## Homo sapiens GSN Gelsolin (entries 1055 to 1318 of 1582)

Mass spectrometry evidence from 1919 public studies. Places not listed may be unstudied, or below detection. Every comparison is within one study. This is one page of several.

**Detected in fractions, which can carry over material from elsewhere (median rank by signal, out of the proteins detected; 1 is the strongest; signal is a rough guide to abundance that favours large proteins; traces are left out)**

- NCI-H358 cells in decellularized lung scaffold, extracellular matrix extract (Homo sapiens with Rattus norvegicus) [no. 250 of 3000 (1 study)]
- breast fibroblasts, extracellular vesicles [no. 200 of 1900 (1 study)]
- HCT116 cells, membranes [no. 280 of 3800 (1 study)]
- OVCAR-8 cells, cell surface [no. 170 of 1300 (1 study)]
- HPDE H6c7 cells, culture medium [no. 110 of 510 (1 study)]
- PANC-1 cells, extracellular vesicles [no. 240 of 2500 (1 study)]
- skin fibroblasts, extracellular vesicles [no. 110 of 520 (1 study)]
- trophectoderm stem cells, extracellular vesicles [no. 230 of 2300 (1 study)]
- fibroblasts, virions (human cytomegalovirus with Homo sapiens) [no. 97 of 400 (1 study)]
- glioblastoma cells, culture medium [no. 230 of 2300 (2 studies, 61 to 410)]
- kidney tubulointerstitium, cellular fraction [no. 220 of 2000 (1 study)]
- MDS-L cells, nucleus [no. 240 of 2400 (1 study)]
- mesenchymal stem cells, culture medium [no. 150 of 950 (1 study)]
- adipose-derived stem cells, culture medium [no. 130 of 700 (1 study)]
- endothelial cell-pericyte junctions, cell-cell junctions [no. 120 of 630 (1 study)]
- kidney tubulointerstitium, extracellular matrix-enriched fraction [no. 200 of 1500 (1 study)]
- HCA2 fibroblasts, cytosol [no. 87 of 300 (1 study)]
- brain microvessels, microvessels [no. 210 of 1600 (1 study)]
- U2OS cells, chromatin [no. 280 of 3100 (1 study)]
- amniotic epithelial cells, culture medium [no. 150 of 890 (1 study)]
- kidney organoids, extracellular matrix [no. 310 of 3500 (1 study)]
- HEK293 cells, extracellular vesicles [no. 140 of 770 (1 study)]
- blood plasma, perchloric acid-soluble fraction [no. 140 of 660 (1 study)]
- ascites, soluble fraction [no. 100 of 380 (1 study)]
- myoblasts, membranes [no. 290 of 3000 (1 study)]
- lung scaffold, decellularized extracellular matrix [no. 120 of 480 (1 study)]
- LNCaP cells, extracellular vesicles [no. 340 of 3800 (1 study)]
- lung fibroblasts, extracellular matrix [no. 160 of 850 (1 study)]
- skin, amyloid fibril extract [no. 240 of 1900 (1 study)]
- A549 cells, culture medium [no. 300 of 2900 (2 studies, 220 to 390)]
- vascular smooth muscle cells, extracellular vesicles [no. 270 of 2300 (2 studies, 210 to 330)]
- brain, extracellular matrix [no. 200 of 1200 (1 study)]
- cancer-associated fibroblasts, culture medium [no. 370 of 4100 (1 study)]
- CD4+ T cells, cell surface [no. 120 of 420 (1 study)]
- H1299 cells, extracellular vesicles [no. 150 of 640 (1 study)]
- placenta, extracellular matrix [no. 190 of 1100 (1 study)]
- H1650 cells, culture medium [no. 160 of 730 (1 study)]
- stomach, ultrafiltrate below 10 kDa [no. 240 of 1700 (1 study)]
- MDA-MB-231 cells, extracellular vesicles [no. 180 of 860 (3 studies, 13 to 410)]
- cerebral cortex, synaptosomes [no. 180 of 840 (1 study)]
- skin, soluble ECM extract [no. 170 of 700 (1 study)]
- BEAS-2B cells, cytoplasm [no. 400 of 3800 (1 study)]
- 786-O cells, extracellular vesicles [no. 170 of 690 (1 study)]
- primary NK cells, extracellular vesicles [no. 270 of 1700 (1 study)]
- OE21 cells, culture medium [no. 230 of 1200 (1 study)]
- hippocampus, RIPA buffer extract [no. 430 of 4200 (1 study)]
- substantia nigra, neuromelanin granules [no. 280 of 1800 (1 study)]
- middle frontal gyrus, membranes [no. 280 of 1700 (1 study)]
- MCF10A cells, extracellular vesicles [no. 170 of 620 (1 study)]
- NCI-H358 tumoroids, extracellular matrix extract [no. 340 of 2500 (1 study)]
- seminal plasma, extracellular vesicles [no. 320 of 2200 (1 study)]
- 16HBE14o- cells, microvesicles [no. 430 of 3800 (1 study)]
- JEG-3 cells, extracellular vesicles (Homo sapiens with Zika virus) [no. 300 of 1600 (1 study)]
- HCT116 cells, cytoplasm [no. 410 of 3000 (2 studies, 230 to 580)]
- MDA-MB-231 cells, sheddome supernatant [no. 340 of 2100 (1 study)]
- HF-TERT fibroblasts, cell surface (Homo sapiens with human cytomegalovirus) [no. 310 of 1700 (1 study)]
- angular gyrus, sarkosyl-insoluble fraction [no. 670 of 7500 (1 study)]
- MT-2 cells, culture medium (Homo sapiens with human T-lymphotropic virus 1) [no. 220 of 830 (1 study)]
- AC16 cells, extracellular vesicles [no. 350 of 2000 (1 study)]
- trophectoderm stem cells, cell surface [no. 250 of 1000 (1 study)]
- adipocytes, extracellular vesicles [no. 240 of 920 (1 study)]
- fibroblasts, organelles (Homo sapiens with Murine respirovirus) [no. 660 of 6700 (1 study)]
- mammary epithelial cells, ribosomes [no. 240 of 880 (1 study)]
- fibroblasts, mitochondria [no. 400 of 2300 (1 study)]
- breast cancer cell lines, culture medium [no. 320 of 1500 (1 study)]
- H1975 cells, culture medium [no. 290 of 1200 (1 study)]
- KM12L4a cells, culture medium [no. 450 of 2700 (1 study)]
- DOK cells, migrasomes [no. 410 of 2300 (1 study)]
- NCI-H2081 cells, culture medium [no. 330 of 1400 (1 study)]
- endothelial cells, extracellular vesicles [no. 300 of 1100 (1 study)]
- frontal cortex, extracellular matrix [no. 270 of 900 (1 study)]
- colorectal cancer cell lines, culture medium [no. 570 of 4100 (1 study)]
- fibroblasts, organelles [no. 730 of 6700 (1 study)]
- metastatic melanoma tissue, extracellular vesicles [no. 700 of 6000 (1 study)]
- SiHa cells, cytoplasm [no. 430 of 2200 (1 study)]
- lung, soluble fraction [no. 440 of 2300 (1 study)]
- HEK293 cells, nucleus [no. 330 of 1200 (1 study)]
- DiFi cells, extracellular nanoparticles [no. 340 of 1300 (1 study)]
- retina, extracellular vesicles [no. 340 of 1300 (1 study)]
- SH-SY5Y cells, extracellular neuromelanin-like granules [no. 420 of 1900 (1 study)]
- glioblastoma cells, mitochondria-associated membranes [no. 870 of 7500 (1 study)]
- HCT116 cells, nucleus [no. 530 of 2700 (1 study)]
- 16HBE14o- cells, microvesicles (Homo sapiens with Mycobacteroides abscessus) [no. 700 of 4500 (1 study)]
- MRC-5 cells, membranes [no. 540 of 2800 (1 study)]
- plasma cells, cell surface [no. 650 of 3500 (1 study)]
- lung cancer cell lines, culture medium [no. 710 of 4100 (1 study)]
- THP-1 cells, culture medium [no. 500 of 2000 (1 study)]
- engineered vascular tissue, ECM-enriched extract (guanidine) [no. 1000 of 7800 (1 study)]
- lung, extracellular vesicles [no. 510 of 1800 (1 study)]
- MIA PaCa-2 cells, soluble fraction [no. 530 of 2000 (1 study)]
- kidney organoids, cellular fraction [no. 770 of 4100 (1 study)]
- MDA-MB-231 cells, membranes [no. 820 of 4300 (1 study)]
- HCT116 cells, mitochondria [no. 660 of 2700 (1 study)]
- H1299 cells, nuclear inclusions [no. 800 of 3300 (1 study)]
- fetal cortex cerebroids, cellular CHAPS-soluble fraction [no. 780 of 2700 (1 study)]
- BLaER1 cells, chromatin [no. 1200 of 4800 (1 study)]
- foreskin fibroblasts, nucleus [no. 1200 of 4500 (1 study)]
- liver, low-speed pellet [no. 1100 of 3600 (1 study)]
- A549 cells, late endosomes (Homo sapiens with Influenza A virus) [no. 1800 of 7200 (1 study)]

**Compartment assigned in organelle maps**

- cytosol [U2OS cells, Flp-In 293 cells, HFFF2 cells, SGBS adipocytes, SGBS preadipocytes, HaCaT cells, CFBE41o- cells]
- cytoplasm [MRC-5 cells, fibroblasts]

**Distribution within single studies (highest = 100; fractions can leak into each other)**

- skin cancer cell lines 100, soft tissue cancer cell lines 43, breast cancer cell lines 41, thyroid cancer cells 41, down to prostate cancer cell lines 10
- HBMEC/ciB cells plasma membrane 100, hCMEC/D3 cells plasma membrane 64, HBMEC/ciB cells crude membranes 59, hCMEC/D3 cells crude membranes 34
- T47D cells 100, HCC1419 cells 94, HCC1143 cells 68, MCF7 cells 49, down to CAL-51 cells 21
- SUM185PE cells 100, HCC1937 cells 51, MDA-MB-231 cells 42, MDA-MB-468 cells 36, down to MDA-MB-453 cells 22
- neural progenitor cells 100, induced pluripotent stem cells 26, cortical neurons 21
- Kupffer cells 100, hepatic stellate cells 48, liver sinusoidal endothelial cells 14, hepatocytes 3
- foreskin fibroblasts 100, embryoid bodies 23, induced pluripotent stem cells 13
- HT-29 cells 100, RKO cells 28, induced pluripotent stem cells 16
- foreskin fibroblasts 100, embryoid bodies 31, embryonic stem cells 24
- foreskin fibroblasts 100, embryoid bodies 39, embryonic stem cells 20
- adipose-derived mesenchymal stromal cells culture medium 100, dermal fibroblasts culture medium 28, adipose-derived mesenchymal stromal cells extracellular vesicles 11, dermal fibroblasts extracellular vesicles 8
- NB4 cells 100, Kasumi-1 cells 69, ML-2 cells 58, OCI-AML5 cells 51, down to MM6 cells 1
- A375 cells 100, SH-4 cells 84, G-361 cells 74, SK-MEL-1 cells 59, down to SK-MEL-3 cells 23
- COG-LL-355h cells 100, TMD5 cells 68, RCH-ACV cells 66, KOPN-8 cells 63, down to PEER cells 11
- SU.86.86 cells 100, COR-L24 cells 63, KYSE-270 cells 44, TT cells 29
- Hs 766T cells 100, AsPC-1 cells 64, MIA PaCa-2 cells 52, PL45 cells 11
- foreskin fibroblasts 100, 2102Ep cells 9, embryonic stem cells 3
- cerebellar white matter 100, cerebellar cortex 49, spinal cord 26, dorsal subventricular zone 7, down to lateral ganglionic eminence 4
- HFE cells 100, MKN cells 59, NUGC cells 31
- HUVEC 100, iPSC-derived endothelial cells 77, induced pluripotent stem cells 11
- CAL-33 cells 100, SK-N-AS cells 89, HEK293T cells 41, Jurkat cells 21
- stromal vascular fraction 100, white adipose tissue 60, adipocytes 20
- U2OS cells 100, RPE1 cells 54, HCT116 cells 47, HEK293T cells 21
- SNU-387 cells 100, SNU-182 cells 62, HuH-6 cells 61, PH5CH hepatocytes 40, down to HuH-1 cells 8
- SK-MEL-2 cells 100, MCF7 cells 91, LPS141 cells 26, SK-MEL-147 cells 25, down to Jurkat cells 5
- pancreatic cancer cell lines culture medium 100, cancer-associated fibroblasts culture medium 86, lung cancer cell lines culture medium 51, colorectal cancer cell lines culture medium 45
- PANC-1 cells 100, HPAC cells 43, Panc 10.05 cells 22, MIA PaCa-2 cells 21, down to AsPC-1 cells 12
- GAMG cells 100, U2OS cells 93, MCF7 cells 76, HepG2 cells 58, down to K562 cells 3
- SNU-387 cells 100, SNU-182 cells 62, Huh-6 cells 62, PH5CH-LTm cells 45, down to HuH-1 cells 8
- NCI-H23 cells culture medium 100, NCI-H1975 cells culture medium 99, NCI-H1437 cells culture medium 38
- fractions of blood plasma: depleted of abundant proteins 100, extracellular vesicles 41, whole 40
- astrocytes 100, GIN8 cells 84, GIN31 cells 45, GIN28 cells 18
- GIN8 cells membranes 100, astrocytes membranes 81, GIN28 cells membranes 23, GIN31 cells membranes 19
- pancreatic stellate cells 100, PANC-1 and stellate cell co-culture 43, PANC-1 cells 33
- pancreatic stellate cells 100, PANC-1 and stellate cell co-culture 48, PANC-1 cells 39
- KURAMOCHI cells 100, NIH:OVCAR-3 cells 35, SK-OV-3 cells 26, CaOV3 cells 17, down to ES-2 cells 2
- gastric tumor stroma 100, gastric tumor tissue 53, gastric tumor tissue immune cells 48
- dermal interstitial fluid 100, blood plasma 21, red blood cells 1
- NOMO-1 cells 100, K562 cells 24, MOLM-16 cells 12
- MDA-MB-231 cells 100, BT-549 cells 27, MCF10A cells 26
- fractions of HEK293T cells: microsomes 100, whole 38, REEP5-positive ER membrane vesicles 37
- fractions of aorta: heparin cation exchange peak 100, whole extract 50, anion exchange late peak 19
- fractions of MDA-MB-231 cells: large extracellular vesicles 100, small extracellular vesicles 36, blebbisomes 27, motile vesicles 21

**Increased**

- human 1BR3-hTERT immortalized fibroblasts; 6 Gy irradiation (48 h) vs untreated, in PBRM1 knockout cells: 1.8x (n=2)
- human A431 epidermoid carcinoma cells; gefitinib (48 h) vs untreated, both with control siRNA: 1.5x (n=3)
- human A549 lung adenocarcinoma cells; cisplatin-resistant vs control: 1.6x (n=3)
- human A549 lung adenocarcinoma cells expressing ACE2 and H2B-mRFP, infected with SARS-CoV-2; MDM2 knockout vs non-targeting control, both infected with SARS-CoV-2: 2.1x (n=4)
- human A549 lung adenocarcinoma cells; bleomycin (60 ug/mL, 72 h) vs DMSO control: 2.2x (n=5)
- human A549-ACE2 cells; SARS-CoV-2 infection (24 h) vs uninfected: 1.3x (n=2)
- human A673 Ewing sarcoma cells with doxycycline-inducible EWSR1-FLI1 shRNA; doxycycline-induced EWSR1-FLI1 knockdown vs untreated: 2.1x (n=3)
- primary human alveolar type 2 epithelial cells cultured in decellularized human lung slices (newly synthesized proteins); TGF-β1 (2 ng/ml, days 7-13) vs untreated, both at day 13: 1.7x (n=4)
- extracellular vesicles isolated from human amniotic fluid; term vs second trimester gestation: 3.1x (n=6)
- size-exclusion-isolated exosomes from blood plasma of adult humans; anti-tuberculosis treated pulmonary TB vs untreated pulmonary TB: 3.8x (n=3)
- blood plasma of children; MIS-C fully recovered vs MIS-C acute stage: 2.1x (n=8)
- serum from human adults depleted of abundant proteins; 4 months after COVID-19 vs acute phase: 2.8x (n=16)
- serum from mothers in a mother-infant cohort; 3 months postpartum vs third trimester of pregnancy: 1.6x (n=22)
- human bone marrow-derived mesenchymal stromal cells expanded in culture; adipogenic differentiation (14 days) vs undifferentiated: 1.6x (n=5)
- human Calu-3 cells; SARS-CoV-2 infection (24 h) vs mock: 1.9x (n=3)
- engineered cardiac microtissues from human embryonic stem cell-derived cardiomyocytes and fibroblasts; hESC-macrophage engraftment vs no macrophages, day 3: 1.6x (n=7)
- human CD4+ T cells infected in vitro with wild-type HIV-1; tazemetostat vs DMSO, wild-type HIV-1 infection: 1.9x (n=6)
- human cerebral organoids derived from stem cells; day 70 vs day 0 of differentiation: 1.8x (n=4)
- human cerebral organoids derived from stem cells; day 120 vs day 0 of differentiation: 2.3x (n=4)
- human CHLA-25 Ewing sarcoma cells with doxycycline-inducible EWSR1-ERG shRNA; doxycycline-induced EWSR1-ERG knockdown vs untreated: 2x (n=3)
- differentiated epithelial cells of human colon organoids grown in vitro vs stem cells of human colon organoids grown in vitro; differentiated cells vs stem cells: 1.5x (n=3)
- conditioned basal media from primary human coronary artery smooth muscle cells; L37AY40A mutant anastellin (30 µM, 24 h) vs untreated: 1.6x (n=3)
- human CRL-1620 brain cancer cells; Plasmax vs DMEM culture medium: 1.6x (n=3)
- human CRL-1620 brain cancer cells; Plasmax vs EMEM culture medium: 1.6x (n=3)
- cultured human cells (FamB set); Torin vs DMSO: 1.3x (n=4)
- human Daoy medulloblastoma cells; LIN28B siRNA vs non-targeting control siRNA: 1.5x (n=3)
- human neocortex-derived neuroepithelial stem cell cultures; 60 days of differentiation vs undifferentiated stem cells: 2.1x (n=3)
- human neocortex-derived neuroepithelial stem cell cultures; 90 days of differentiation vs undifferentiated stem cells: 3.3x (n=3)
- human neocortex-derived neuroepithelial stem cell cultures; 120 days of differentiation vs undifferentiated stem cells: 3.9x (n=2)
- embryoid bodies differentiated from human hi12 iPSCs vs human hi12 induced pluripotent stem cells; embryoid bodies vs iPSCs: 1.8x (n=3)
- embryoid bodies differentiated from human HS980 embryonic stem cells vs human HS980 embryonic stem cells; embryoid body differentiation vs undifferentiated stem cells: 1.9x (n=3)
- esophageal biopsies from humans; Barrett's esophagus vs normal esophagus: 1.9x (n=5)
- human EW-1 Ewing sarcoma cells with doxycycline-inducible EWSR1-FLI1 shRNA; doxycycline-induced EWSR1-FLI1 knockdown vs untreated: 2.3x (n=3)
- human EW-22 Ewing sarcoma cells with doxycycline-inducible EWSR1-FLI1 shRNA; doxycycline-induced EWSR1-FLI1 knockdown vs untreated: 2.4x (n=3)
- human EW-3 Ewing sarcoma cells with doxycycline-inducible EWSR1-ERG shRNA; doxycycline-induced EWSR1-ERG knockdown vs untreated: 2x (n=3)
- human EW-7 Ewing sarcoma cells with doxycycline-inducible EWSR1-FLI1 shRNA; doxycycline-induced EWSR1-FLI1 knockdown vs untreated: 1.9x (n=3)
- patient-derived GNS166 glioma stem cells; 5 µM DDI199 (48 h) vs untreated: 2.8x (n=3)
- patient-derived GNS166 glioma stem cells cultured as adherent neural stem cell cultures; 5 µM FRB44 vs untreated: 2.9x (n=4)
- patient-derived GNS166 glioma stem cells cultured as adherent neural stem cell cultures; 5 µM FRB56 vs untreated: 3x (n=4)
- human GSC456 glioblastoma stem cells; YRDC knockdown vs control knockdown, both in high threonine medium: 1.5x (n=4)
- human H1688 small cell lung cancer cells stably expressing ZsGreen; ADAM12S overexpression vs ZsGreen control: 2.2x (n=3)
- human HaCaT keratinocyte cell line; conditioned medium from UVA-irradiated NHEK vs from non-irradiated NHEK: 2.7x (n=7)
- human HCT116 colorectal cancer cells; miR-195-5p mimic vs negative control mimic: 3.2x (n=3)
- human HCT116 colorectal cancer cells; miR-497-5p mimic vs negative control mimic: 3.4x (n=3)
- human HEK293 cells; MRPS27 knockout vs wild type: 2.2x (n=4)
- human HEK293 cells; MRPS31 knockout vs wild type: 1.5x (n=4)
- human HEK293 cells; COX6B1 knockout vs wild type: 2.9x (n=3)
- human HEK293 cells; ATP5F1B knockout vs wild type: 3.8x (n=3)
- human HEK293 cells; SDHA knockout vs control: 2x (n=3)
- human HEK293T cells; chronic heat stress 39 °C for 4 days vs 37 °C, wild type: 1.6x (n=3)
- human HEK293T cells; chronic heat stress 39 °C for 4 days vs 37 °C, Hsp90α knockout: 2.3x (n=3)
- human HEK293T cells; chronic heat stress 39 °C for 4 days vs 37 °C, Hsp90β knockout: 3x (n=3)
- human HEK293T cells; DMAC1 knockout vs wild type: 1.9x (n=3)
- CD34-positive hematopoietic stem cells from mobilized peripheral blood of healthy donors, expanded in vitro; 14 days on 3D PDMS scaffolds vs day 0: 2.1x (n=4)
- hepatic progenitor cells (day 9 of differentiation) derived from human embryonic stem cells; HNF4A DNA-binding domain deletion vs wild type, at day 9: 1.6x (n=4)
- human HL-60 acute myeloid leukemia cells; venetoclax-azacitidine resistant subline vs parental: 4.6x (n=4)
- human HL-60 cells; ATRA (10 µM, 72 h) vs no ATRA, wild type: 4.8x (n=2)
- human HT-1080 fibrosarcoma cells; miR-940 overexpression vs control pre-miR transfection: 2.3x (n=4)
- human HT29 colorectal cancer cells; PHD2 and GSTP1 double knockout vs control: 2x (n=3)
- human hTERT RPE-1 retinal pigment epithelial cells; ionizing radiation-induced senescence vs proliferating cells: 3.6x (n=4)
- human Huh7 hepatoma cells; MERS-CoV infection (24 h) vs mock: 1.3x (n=3)
- human imBMEP-A immortalized bone marrow erythroid progenitor cells; day 7 vs day 0 of differentiation: 200x (n=8)
- NP-40-soluble fraction of human IMR90 lung fibroblasts; replicative senescent vs proliferative: 1.9x (n=4)
- NP-40-soluble fraction of human IMR90 lung fibroblasts; replicative senescent vs proliferative, both ATP-supplemented: 1.8x (n=4)
- proliferative early-passage human IMR90 lung fibroblasts; serum starvation (0.01% FBS, 1 day) vs complete medium: 1.8x (n=3)
- induced hepatocytes differentiated from human iPSCs in culture vs human induced pluripotent stem cells; induced hepatocytes vs iPSCs, both control: 11x (n=5)
- human iPSC-derived NGN2-induced glutamatergic neurons; differentiation time point 10 vs time point 1: 5.8x (n=2)
- H9 human embryonic stem cells differentiating into induced neurons by NGN2 induction; day 1 vs day 0 of neuronal differentiation: 1.3x (n=2)
- H9 human embryonic stem cells differentiating into induced neurons by NGN2 induction; day 2 vs day 0 of neuronal differentiation: 2.7x (n=2)
- H9 human embryonic stem cells differentiating into induced neurons by NGN2 induction; day 4 vs day 0 of neuronal differentiation: 3.9x (n=2)
- H9 human embryonic stem cells differentiating into induced neurons by NGN2 induction; day 6 vs day 0 of neuronal differentiation: 2.9x (n=2); this study has 3 more such comparisons
- human iPSC-derived NGN2-induced glial-free excitatory neurons (igNeurons) differentiated from iPSCs; 9 days of differentiation vs undifferentiated iPSCs: 2.3x (n=3)
- human iPSC-derived NGN2-induced glial-free excitatory neurons (igNeurons) differentiated from iPSCs; day 40 neurons vs undifferentiated iPSCs: 2.8x (n=3)
- human H9 embryonic stem cell-derived induced neurons at day 20 of differentiation; ATG12 knockout vs wild type: 1.4x (n=4)
- decellularized extracellular matrix deposited by iPSC-derived cardiac fibroblasts; pro-fibrotic conditions (no bFGF, higher seeding density) vs control (bFGF): 2.2x (n=3)
- human iPSC-derived cardiomyocytes; day 60 vs day 5 of maturation, wild type: 13x (n=3)
- human iPSC-derived cardiomyocytes; day 60 vs day 5 of maturation, cTnC D65A mutant: 3.9x (n=3)
- human iPSC-derived endothelial cells vs human induced pluripotent stem cells; iPSC-derived endothelial cells (day 21) vs undifferentiated iPSCs: 6.1x (n=3)
- human induced pluripotent stem cells differentiated into keratinocytes in culture; day 17 of differentiation vs day 0: 16x (n=5)
- human Ff-I01 iPSCs differentiated into hepatocyte-like cells in 2D culture; day 13 of differentiation vs day 0 iPSCs: 2.2x (n=3)
- human Ff-I01 iPSCs differentiated into hepatocyte-like cells in 2D culture; day 21 of differentiation vs day 0 iPSCs: 1.4x (n=3)
- human jejunal enteroids derived from adult stem cells; apical-out suspension culture vs Matrigel culture, both in differentiation medium for 6 days: 1.6x (n=4)
- human JeKo-1 mantle cell lymphoma cells with CRISPR activation; CTL019 CAR-T cells (3 days) vs no CAR-T cells, non-targeting control: 1.8x (n=3)
- human JMSU1 bladder cancer cells; erdafitinib-resistant vs parental: 1.7x (n=3)
- human K029A melanoma cells; pitavastatin (24 h) vs DMSO, in BRAF-inhibitor resistant cells: 1.4x (n=3)
- chronically BRAF-inhibitor adapted human K029A melanoma cells; pitavastatin (24 h) vs DMSO, in LacZ-expressing cells: 1.4x (n=3)
- human K562 cells with SNORD127 gene inactivated; PMA vs untreated, in SNORD127-inactivated cells: 3.7x (n=3)
- human K562 cells with SNORD98 gene inactivated; PMA vs untreated, in SNORD98-inactivated cells: 3.2x (n=4)
- human K562 cells with SNORD91A gene inactivated; PMA vs untreated, in SNORD91A-inactivated cells: 3.7x (n=4)
- human K562 leukemia cells; CDS2 knockout vs control sgRNA: 1.6x (n=4)
- lysosomes isolated by Lyso-IP from human K562 CRISPRi cells (total lysosomal extract); MYLIP knockdown vs non-targeting control: 1.3x (n=3)
- lysosomes isolated by Lyso-IP from human K562 CRISPRi cells (total lysosomal extract); ATP6V1E1 knockdown vs non-targeting control: 1.7x (n=3)
- adjacent non-tumour kidney tissue from patients with chromophobe renal cell carcinoma; chromophobe renal cell carcinoma tumour vs adjacent healthy kidney tissue: 2.2x (n=10)
- formalin-fixed paraffin-embedded kidney transplant biopsies from patients; polyomavirus BK nephropathy vs stable graft function control: 2.9x (n=5, technical repeats)
- immortalized human KM155C25 skeletal muscle satellite cells; differentiation day 1 (24 h) vs proliferating myoblasts (day -1): 1.3x (n=3)
- immortalized human KM155C25 skeletal muscle satellite cells; differentiation day 2 (48 h) vs proliferating myoblasts (day -1): 1.3x (n=3)
- immortalized human KM155C25 skeletal muscle satellite cells; differentiation day 3 (72 h) vs proliferating myoblasts (day -1): 1.4x (n=3)
- immortalized human KM155C25 skeletal muscle satellite cells; differentiation day 4 (96 h) vs proliferating myoblasts (day -1): 1.6x (n=3)
- left ventricular myocardium of human hearts; HFrEF with right ventricular dysfunction vs non-failing donor hearts: 2.9x (n=10)
- formalin-fixed paraffin-embedded liver tissue from patients with hepatocellular carcinoma; lymphocyte-rich hepatocellular carcinoma vs adjacent normal tissue: 2.3x (n=13)
- RIPA-soluble protein fraction of human liver tissue; severe alcohol-related hepatitis vs healthy liver: 4.1x (n=11)
- RIPA-soluble protein fraction of human liver tissue; alcohol-related cirrhosis vs healthy liver: 2.3x (n=11)
- RIPA-soluble protein fraction of human liver tissue; severe alcohol-related hepatitis vs alcohol-related cirrhosis: 1.6x (n=12)
- RIPA-insoluble protein fraction of human liver tissue; severe alcohol-related hepatitis vs healthy liver: 2.1x (n=11)
- human LNCaP cells grown in charcoal-stripped serum medium; 10 nM R1881 vs ethanol vehicle: 3.8x (n=3)
- human LNCaP cells; compound T (48 h) vs DMSO: 2.7x (n=3)
- membrane proteins from human lung adenocarcinoma cell lines; CL1-5 cell line vs CL1-0 cell line: quantified only in CL1-5 (n=3)
- airway cells laser-microdissected from human lung tissue sections; fibrotic honeycomb airways vs fibrotic uninvolved airways: 1.6x (n=10)
- laser-microdissected cells from FFPE lymph node tissue of a patient with composite lymphoma; classical Hodgkin lymphoma cells vs small lymphocytic lymphoma cells: 2.1x (n=4, technical repeats)
- monocyte-derived myeloid cells from healthy human blood donors vs monocytes from healthy human blood donors; M1 macrophages vs monocytes: 2.7x (n=3)
- monocyte-derived myeloid cells from healthy human blood donors vs monocytes from healthy human blood donors; M2 macrophages vs monocytes: 2.9x (n=3)
- human MCF10A cells; TGF-β1 (10 days) vs untreated: 1.8x (n=2)
- human MCF-7 breast cancer cells; FGF2 (24 h) vs control: 2.7x (n=3)
- human MCF-7 breast cancer cells; FGF4 (24 h) vs control: 2.9x (n=3)
- human MDA-MB-231 breast cancer cells; CD44 siRNA knockdown vs control: 1.5x (n=3)
- human MDA-MB-231 breast cancer cells; NEDD4 siRNA knockdown vs control siRNA: 1.4x (n=3)
- human MDA-MB-231 breast cancer cells; palbociclib (7 days) vs DMSO, in serum-containing medium: 2.8x (n=2)
- human MDA-MB-231 breast cancer cells; palbociclib (7 days) vs DMSO, serum-free medium for the last 24 h: 2.4x (n=3)
- human MDA-MB-231 breast cancer cells vs human MCF-10A breast epithelial cells; MDA-MB-231 triple-negative breast cancer cells vs non-tumorigenic MCF-10A cells: 3.7x (n=9)
- human MDA-MB-231 triple-negative breast cancer cells; radioresistant vs parental (radiosensitive): 5.4x (n=3)